**Cavia porcellus Uncharacterized protein (FAM136A) [A0A286XIQ2]**

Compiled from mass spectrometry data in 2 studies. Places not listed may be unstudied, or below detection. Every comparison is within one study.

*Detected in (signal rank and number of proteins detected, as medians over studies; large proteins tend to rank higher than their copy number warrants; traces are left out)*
  retina | #1500 of 6600 (1 study)
  sclera | #3700 of 6100 (1 study)
  choroid | #3900 of 6700 (1 study)

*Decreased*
  left ventricle free wall of guinea pig hearts | aortic constriction plus isoproterenol heart failure vs sham control | 1.4-fold (n=4)